**BST2 (Bone marrow stromal cell antigen 2), Sus scrofa**

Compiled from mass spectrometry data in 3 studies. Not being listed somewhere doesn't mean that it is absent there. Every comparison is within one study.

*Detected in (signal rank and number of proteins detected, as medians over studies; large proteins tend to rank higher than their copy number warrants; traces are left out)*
endometrium — #1700 of 5100 (1 study)
pancreatic ductal organoids — #2100 of 8300 (1 study)
lung — #2600 of 6100 (1 study)